# Rmet_4575, Acyl-CoA dehydrogenase-like protein, Cupriavidus metallidurans

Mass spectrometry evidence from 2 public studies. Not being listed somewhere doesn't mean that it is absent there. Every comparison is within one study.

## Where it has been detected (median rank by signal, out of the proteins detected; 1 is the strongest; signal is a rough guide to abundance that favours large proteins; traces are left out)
- cultured cells | rank 780 of 1900 (2 studies, 670 to 900)

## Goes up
- Cupriavidus metallidurans CH34 cells in mineral water | copper ions (2 days) vs untreated | 26-fold (n=3)
- Cupriavidus metallidurans CH34 cells in mineral water | copper ions (3 days) vs untreated | 24-fold (n=3)
- Cupriavidus metallidurans CH34 cells in mineral water | copper ions (4 days) vs untreated | quantified only in Cu 4 d (n=3)